# Nat8f4 (N-acetyltransferase 8 (GCN5-related) family member 4), Rattus norvegicus [M0RDW3]

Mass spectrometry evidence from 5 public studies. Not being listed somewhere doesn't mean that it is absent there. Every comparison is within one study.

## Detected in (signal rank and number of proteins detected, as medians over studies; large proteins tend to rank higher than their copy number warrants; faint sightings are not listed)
primary hepatocytes — rank 1000 of 2200 (1 study)
INS-1E cells — rank 2800 of 10000 (1 study)
hippocampus — rank 4300 of 8500 (2 studies, 2900 to 5700)
frontal cortex — rank 4700 of 6700 (1 study)

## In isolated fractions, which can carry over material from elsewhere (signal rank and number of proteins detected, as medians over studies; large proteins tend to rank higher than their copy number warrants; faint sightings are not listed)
INS-1E cells, membranes — rank 1300 of 9300 (1 study)

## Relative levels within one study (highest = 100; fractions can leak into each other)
fractions of INS-1E cells: membranes 100, whole 34, nucleus 29

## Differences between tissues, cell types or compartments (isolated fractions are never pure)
membrane fraction vs total lysate, in Rattus norvegicus INS-1E cells: 2.2x higher (n=3)